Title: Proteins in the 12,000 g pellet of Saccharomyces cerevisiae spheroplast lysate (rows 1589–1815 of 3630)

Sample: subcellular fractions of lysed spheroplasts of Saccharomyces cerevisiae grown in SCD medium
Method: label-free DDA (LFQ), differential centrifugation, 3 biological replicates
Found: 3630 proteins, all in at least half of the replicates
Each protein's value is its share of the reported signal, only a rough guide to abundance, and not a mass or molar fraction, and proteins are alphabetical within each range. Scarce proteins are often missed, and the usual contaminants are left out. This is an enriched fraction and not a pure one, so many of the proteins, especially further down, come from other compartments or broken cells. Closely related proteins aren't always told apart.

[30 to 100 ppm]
gene_name	name	usual_location
AAC1	ADP,ATP carrier protein 1	mitochondrion
AAH1	Adenine deaminase	cytoplasm and nucleus
AAP1	Alanine/arginine aminopeptidase	
ADE16	Bifunctional purine biosynthesis protein ADE16	cytoplasm and cytosol
ADE17	Bifunctional purine biosynthesis protein ADE17	cytoplasm and cytosol
ANR2	Uncharacterized protein ANR2	lipid droplet
ARD1	N-terminal acetyltransferase A complex catalytic subunit ARD1	cytoplasm
ARI1	NADPH-dependent aldehyde reductase ARI1	cytoplasm and nucleus
ARL1	ADP-ribosylation factor-like protein 1	Golgi
ASP1	L-asparaginase 1	cytoplasm
ATG42	Vacuolar serine-type carboxypeptidase ATG42	vacuole
ATX2	Metal homeostasis factor ATX2	Golgi
BCK1	Serine/threonine-protein kinase BCK1/SLK1/SSP31	cytoplasm
BNA1	3-hydroxyanthranilate 3,4-dioxygenase	cytoplasm and nucleus
BNI1	Protein BNI1	cell membrane and cell projection
BSC6	Bypass of stop codon protein 6	Golgi
BUD20	Bud site selection protein 20	nucleus and cytoplasm
BUL2	Ubiquitin ligase-binding protein BUL2	cytoplasm
CAF120	CCR4-NOT transcriptional complex subunit CAF120	cytoplasm and nucleus
CAP1	F-actin-capping protein subunit alpha	cytoplasm and cytoskeleton
CDC37	Hsp90 co-chaperone Cdc37	cytoplasm
CDC55	Protein phosphatase PP2A regulatory subunit B	
CDC73	Cell division control protein 73	nucleus and nucleoplasm
CHS2	Chitin synthase 2	membrane
CHS7	Chitin synthase export chaperone	endoplasmic reticulum
COG2	Conserved oligomeric Golgi complex subunit 2	Golgi
COG3	Conserved oligomeric Golgi complex subunit 3	Golgi
CRM2	Homeostatic regulator of DAG	vacuole and mitochondrion
CUP1-2/CUP1-1	Copper metallothionein 1-2	
DBP10	ATP-dependent RNA helicase DBP10	nucleus and nucleolus
DJP1	DnaJ-like protein 1	cytoplasm
DUT1	Deoxyuridine 5'-triphosphate nucleotidohydrolase	
EAR1	Protein EAR1	endosome membrane and vacuole
ECM21	Protein ECM21	cytoplasm
ECM32	Putative ATP-dependent RNA helicase ECM32	cytoplasm
ELO1	Fatty acid elongase 1	endoplasmic reticulum
EMA19	Efficient mitochondria targeting-associated protein 19	endoplasmic reticulum
ENT3	Epsin-3	cytoplasm and Golgi
ENT4	Epsin-4	
EXO84	Exocyst complex component EXO84	cytoplasmic vesicle and secretory vesicle
FCY1	Cytosine deaminase	cytoplasm and nucleus
FMP30	N-acyl-phosphatidylethanolamine-hydrolyzing phospholipase D, mitochondrial	mitochondrion
FOB1	DNA replication fork-blocking protein FOB1	nucleus and nucleolus
FPK1	Flippase kinase 1	cytoplasm and cell membrane
GAT1	Transcriptional regulatory protein GAT1	nucleus
GCY1	Glycerol 2-dehydrogenase (NADP(+))	cytoplasm
GDE1	Glycerophosphocholine phosphodiesterase GDE1	cytoplasm
GDH2	NAD-specific glutamate dehydrogenase	
GFD1	mRNA transport factor GFD1	cytoplasm and nucleus
GIM5	Prefoldin subunit 5	
GLO3	ADP-ribosylation factor GTPase-activating protein GLO3	Golgi
GPI11	Glycosylphosphatidylinositol anchor biosynthesis protein 11	endoplasmic reticulum
GPI13	GPI ethanolamine phosphate transferase 3	endoplasmic reticulum
GTB1	Glucosidase 2 subunit beta	endoplasmic reticulum
HBS1	Elongation factor 1 alpha-like protein	cytoplasm
HDA1	Histone deacetylase HDA1	nucleus
HEH2	Inner nuclear membrane protein HEH2	nucleus
HPR1	THO complex subunit HPR1	nucleus
HSH155	U2 snRNP component HSH155	nucleus
HSL7	Protein arginine N-methyltransferase HSL7	bud neck
HST1	NAD-dependent protein deacetylase HST1	nucleus
HUA2	Protein HUA2	cytoplasm
ICE2	Protein ICE2	endoplasmic reticulum
IOC3	ISWI one complex protein 3	nucleus
IRA2	Inhibitory regulator protein IRA2	cytoplasm
IRE1	Serine/threonine-protein kinase/endoribonuclease IRE1	endoplasmic reticulum
IRR1	Cohesin subunit SCC3	nucleus and chromosome
IST1	Vacuolar protein sorting-associated protein IST1	cytoplasm and endosome
IVY1	Protein IVY1	vacuole
IXR1	Intrastrand cross-link recognition protein	nucleus
KIN2	Serine/threonine-protein kinase KIN2	cytoplasm and cell membrane
KOG1	Target of rapamycin complex 1 subunit KOG1	cell membrane and vacuole
KRE5	Killer toxin-resistance protein 5	endoplasmic reticulum
KTD1	Protein-toxin resistance protein KTD1	vacuole and Golgi
LAS17	Proline-rich protein LAS17	
LEC1	PX domain-containing protein LEC1	endoplasmic reticulum and lipid droplet
LEO1	RNA polymerase-associated protein LEO1	nucleus and nucleoplasm
LMO1	ELMO family protein LMO1	cytoplasm and mitochondrion
LRO1	Phospholipid:diacylglycerol acyltransferase	endoplasmic reticulum and nucleus
LTP1	Low molecular weight phosphotyrosine protein phosphatase	cytoplasm
MCM2	DNA replication licensing factor MCM2	nucleus
MDG1	Signal transduction protein MDG1	cell membrane
MET7	Folylpolyglutamate synthase	mitochondrion and cytoplasm
MHP1	MAP-homologous protein 1	cytoplasm and cytoskeleton
MID2	Cell wall integrity sensor MID2	cell membrane
MNR2	Manganese resistance protein MNR2	membrane
MRC1	Mediator of replication checkpoint protein 1	nucleus
MRI1	Methylthioribose-1-phosphate isomerase	cytoplasm and nucleus
MRP8	Uncharacterized protein MRP8	cytoplasm
MSD1	Aspartate--tRNA ligase, mitochondrial	mitochondrion
MSH2	DNA mismatch repair protein MSH2	nucleus
MSH6	DNA mismatch repair protein MSH6	nucleus
MSI1	Histone-binding protein MSI1	cytoplasm and nucleus
MYO3	Myosin-3	cytoplasm and cytoskeleton
MYO4	Myosin-4	bud
NAT3	N-terminal acetyltransferase B complex catalytic subunit NAT3	cytoplasm
NBA1	Protein NBA1	bud neck and cytoplasm
NIF3	NGG1-interacting factor 3	mitochondrion
NPL4	Nuclear protein localization protein 4	cytoplasm and perinuclear region
NTE1	Lysophospholipase NTE1	endoplasmic reticulum and lipid droplet
NUP85	Nucleoporin NUP85	nucleus and nuclear pore complex
OSH2	Oxysterol-binding protein homolog 2	cell membrane and endoplasmic reticulum
PAP1	Poly(A) polymerase	nucleus
PBN1	Protein PBN1	endoplasmic reticulum
PCF11	Protein PCF11	nucleus
PCM1	Phosphoacetylglucosamine mutase	cytoplasm and nucleus
PEF1	Peflin	cytoplasm and nucleus
PEX31	Peroxisomal membrane protein PEX31	peroxisome
PGA1	GPI mannosyltransferase 2 subunit PGA1	endoplasmic reticulum
PIB2	Glutamine sensor PIB2	vacuole
POL3	DNA polymerase delta catalytic subunit	nucleus
PPX1	Polyphosphatase	
PRE3	Proteasome subunit beta type-1	cytoplasm and nucleus
PRE8	Proteasome subunit alpha type-2	cytoplasm and nucleus
PTC4	Protein phosphatase 2C homolog 4	
PUP1	Proteasome subunit beta type-2	cytoplasm and nucleus
PUP3	Proteasome subunit beta type-3	cytoplasm and nucleus
RAF1	Trans-acting factor D	
RKI1	Ribose-5-phosphate isomerase	
RNA15	mRNA 3'-end-processing protein RNA15	nucleus
ROM2	RHO1 GDP-GTP exchange protein 2	
RPB11	DNA-directed RNA polymerase II subunit RPB11	nucleus
RPN11	Ubiquitin carboxyl-terminal hydrolase RPN11	
RPN3	26S proteasome regulatory subunit RPN3	
RPN8	26S proteasome regulatory subunit RPN8	
RPT2	26S proteasome regulatory subunit 4 homolog	cytoplasm and nucleus
RPT3	26S proteasome regulatory subunit 6B homolog	cytoplasm and nucleus
RPT4	26S proteasome subunit RPT4	
RQT4	RQC trigger complex subunit RQT4	cytoplasm and cytosol
RRP14	Ribosomal RNA-processing protein 14	nucleus and nucleolus
RRP40	Exosome complex component RRP40	cytoplasm and nucleus
RSC3	Chromatin structure-remodeling complex protein RSC3	nucleus
RSC30	Chromatin structure-remodeling complex protein RSC30	nucleus
RSC58	Chromatin structure-remodeling complex protein RSC58	nucleus
RTT102	Regulator of Ty1 transposition protein 102	nucleus
SCD6	Protein SCD6	cytoplasm and p-body
SCL1	Proteasome subunit alpha type-1	cytoplasm and nucleus
SCO1	Protein SCO1, mitochondrial	mitochondrion
SCY1	Protein kinase-like protein SCY1	
SEC16	COPII coat assembly protein SEC16	endoplasmic reticulum
SEC7	ADP-ribosylation factor guanine nucleotide-exchange factor SEC7	cytoplasm and Golgi
SER2	Phosphoserine phosphatase	
SET2	Histone-lysine N-methyltransferase, H3 lysine-36 specific	nucleus and chromosome
SFA1	S-(hydroxymethyl)glutathione dehydrogenase	cytoplasm and mitochondrion
SFK1	Protein SFK1	cell membrane
SFM1	Protein arginine N-methyltransferase SFM1	cytoplasm
SHB17	Sedoheptulose 1,7-bisphosphatase	cytoplasm and nucleus
SHE3	SWI5-dependent HO expression protein 3	endoplasmic reticulum
SIL1	Nucleotide exchange factor SIL1	endoplasmic reticulum
SIP5	Protein SIP5	cytoplasm
SIT1	Siderophore iron transporter 1	endosome membrane
SKG6	Protein SKG6	membrane
SKI2	Antiviral helicase SKI2	cytoplasm
SKI3	Superkiller protein 3	cytoplasm and nucleus
SKI8	Antiviral protein SKI8	cytoplasm and nucleus
SMC4	Structural maintenance of chromosomes protein 4	nucleus and cytoplasm
SMF2	Manganese transporter SMF2	vacuole and vesicle
SNF1	Carbon catabolite-derepressing protein kinase	cytoplasm and nucleus
SNX3	Sorting nexin-3	cytoplasm and Golgi
SQT1	Ribosome assembly protein SQT1	
SRB4	Mediator of RNA polymerase II transcription subunit 17	nucleus
SRO7	Lethal(2) giant larvae protein homolog SRO7	cytoplasm and cell membrane
SRP14	Signal recognition particle subunit SRP14	cytoplasm and nucleus
SRY1	L-threo-3-hydroxyaspartate ammonia-lyase	
SVF1	Ceramide-binding protein SVF1	Golgi and endoplasmic reticulum
SWD2	COMPASS component SWD2	nucleus and chromosome
SWI3	SWI/SNF complex subunit SWI3	nucleus
SWI4	Regulatory protein SWI4	
TAF1	Transcription initiation factor TFIID subunit 1	nucleus
TAF10	SAGA complex/transcription factor TFIID complex subunit TAF10	nucleus
TAF2	Transcription initiation factor TFIID subunit 2	nucleus
TAF4	Transcription initiation factor TFIID subunit 4	nucleus
TAF8	Transcription initiation factor TFIID subunit 8	nucleus
TAH11	Cell division cycle protein CDT1	cytoplasm and nucleus
TES1	Peroxisomal acyl-coenzyme A thioester hydrolase 1	peroxisome
TFB1	General transcription and DNA repair factor IIH subunit TFB1	nucleus
THP3	Protein THP3	nucleus
TPM2	Tropomyosin-2	cytoplasm and cytoskeleton
TPN1	Vitamin B6 transporter TPN1	membrane
TPO2	Polyamine transporter 2	cell membrane
TPS1	Alpha,alpha-trehalose-phosphate synthase [UDP-forming] 56 kDa subunit	cytoplasm
TRM82	tRNA (guanine-N(7)-)-methyltransferase non-catalytic subunit TRM82	nucleus
TRS130	Trafficking protein particle complex II-specific subunit 130	Golgi
TRS65	Trafficking protein particle complex II-specific subunit 65	cytoplasm and Golgi
TY1B-H	Transposon Ty1-H Gag-Pol polyprotein	cytoplasm and nucleus
UBC7	Ubiquitin-conjugating enzyme E2 7	endoplasmic reticulum
UBX2	UBX domain-containing protein 2	endoplasmic reticulum
UFD2	E4 ubiquitin-protein ligase UFD2	cytoplasm and nucleus
UFE1	Syntaxin UFE1	endoplasmic reticulum
URA6	Uridylate kinase	cytoplasm and nucleus
UTP30	Ribosome biogenesis protein UTP30	nucleus and nucleolus
VAM3	Syntaxin VAM3	vacuole
VAM6	Vacuolar morphogenesis protein 6	vacuole
VHT1	Vitamin H transporter	cell membrane
VID22	Vacuolar import and degradation protein 22	cell membrane and nucleus
VPH2	Vacuolar ATPase assembly integral membrane protein VPH2	endoplasmic reticulum
VPS24	Vacuolar protein-sorting-associated protein 24	endosome membrane and endomembrane system
VPS3	Vacuolar protein sorting-associated protein 3	cytoplasm
VPS30	Vacuolar protein sorting-associated protein 30	endosome membrane and vacuole
VPS34	Phosphatidylinositol 3-kinase VPS34	Golgi and endosome membrane
VPS68	Vacuolar protein sorting-associated protein 68	vacuole and mitochondrion
VPS74	Vacuolar protein sorting-associated protein 74	Golgi
VPS8	Vacuolar protein sorting-associated protein 8	Golgi
YBL036C	Pyridoxal phosphate homeostasis protein	cytoplasm and nucleus
YCR087C-A	UPF0743 protein YCR087C-A	nucleus and nucleolus
YDL124W	NADPH-dependent alpha-keto amide reductase	cytoplasm and nucleus
YDR338C	Uncharacterized transporter YDR338C	membrane
YEH2	Sterol esterase 2	cell membrane
YFR006W	Uncharacterized peptidase YFR006W	membrane
YGL140C	Uncharacterized membrane protein YGL140C	membrane
YGL242C	Ankyrin repeat-containing protein YGL242C	
YGR250C	Uncharacterized RNA-binding protein YGR250C	
YHR045W	Putative uncharacterized protein YHR045W	membrane
YKE2	Prefoldin subunit 6	nucleus
YKL033W-A	Probable pseudouridine-5'-phosphatase YKL033W-A	
YLR179C	Uncharacterized protein YLR179C	
YLR257W	Uncharacterized protein YLR257W	cytoplasm
YMR209C	Uncharacterized protein YMR209C	membrane
YMR315W	Uncharacterized protein YMR315W	
YNK1	Nucleoside diphosphate kinase	cytoplasm and mitochondrion
YNL115C	Uncharacterized vacuolar membrane protein YNL115C	vacuole
YNL320W	Uncharacterized membrane protein YNL320W	mitochondrion
YNR048W	Phospholipid-transporting ATPase accessory subunit CRF1	Golgi
YNR065C	Uncharacterized membrane glycoprotein YNR065C	membrane
YOR296W	Uncharacterized protein YOR296W	cytoplasm
YRF1-6/YRF1-7/YRF1-3/…	Y' element ATP-dependent helicase protein 1 copy 6	
ZRT2	Zinc-regulated transporter 2	membrane